Title: ZNF264, Zinc finger protein 264 in Homo sapiens

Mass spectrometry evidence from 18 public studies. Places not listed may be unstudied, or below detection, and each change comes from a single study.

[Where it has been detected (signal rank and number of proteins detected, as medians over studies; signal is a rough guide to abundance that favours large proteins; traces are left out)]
• Merkel cell carcinoma xenograft tumor (Homo sapiens with Mus musculus); #1400 of 11000 (1 study)
• neutrophils; #3000 of 5000 (1 study)
• iPSC-derived midbrain progenitor cells; #4300 of 6700 (1 study)
• Ishikawa cells; #4700 of 6800 (1 study)
• lymphoma cell lines; #6000 of 9100 (1 study)
• PANC-1 cells; #5900 of 8600 (1 study)

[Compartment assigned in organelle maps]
• nucleus; NCI-H1975 cells, NCI-H2009 cells, NCI-H727 cells

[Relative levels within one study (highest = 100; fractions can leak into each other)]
• SUM185PE cells 100, HCC1937 cells 76, MDA-MB-468 cells 59, HCC2157 cells 58, down to BT-549 cells 44
• P12-ICHIKAWA cells 100, COG-LL-355h cells 87, CCRF-HSB-2 cells 62, PF-382 cells 60, down to NALM-16 cells 11

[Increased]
• cultured human cells; covalent PIN1 inhibitor CL41 vs DMSO: 1.3× (n=2)
• human HEK cells with inducible His-tagged SPG7; doxycycline-induced SPG7 E409Q vs uninduced (DMSO): 1.6× (n=5)

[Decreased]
• primary B cells isolated from human peripheral blood and cultured; EBV infection (4 days) vs uninfected: 2.5× (n=3)
• primary B cells isolated from human peripheral blood and cultured; EBV infection (7 days) vs uninfected: 2× (n=3)
• primary B cells isolated from human peripheral blood and cultured; EBV infection (14 days) vs uninfected: 2× (n=3)
• primary B cells isolated from human peripheral blood and cultured; EBV infection (28 days) vs uninfected: 2.1× (n=3)
• human HepG2 hepatoma cells; acetaminophen vs DMSO vehicle: 2× (n=3)
• human KOLF2.1J iPSCs differentiated into neurons in culture; day 21 of neuronal differentiation vs undifferentiated iPSCs: 2.2× (n=5)
• human LNCaP cells; compound T (48 h) vs DMSO: 1.6× (n=3)

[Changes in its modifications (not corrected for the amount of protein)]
• S150 phosphorylation (O43296): human DLD-1 cells; 10% serum (10 min) vs untreated: 2.2× lower (n=4)
• S150 phosphorylation (O43296): human PANC-1 pancreatic carcinoma cells; vvDD-IL2 vaccinia virus infection vs mock: 1.5× higher (n=4)
• S155 phosphorylation (O43296): human PANC-1 pancreatic carcinoma cells; vvDD-IL2 vaccinia virus infection vs mock: 1.5× higher (n=4)
• Y343 tyrosine phosphorylation (O43296): human TMD8 B-cell lymphoma cells; CSK inhibitor (120 min) vs DMSO: 2× lower (n=3)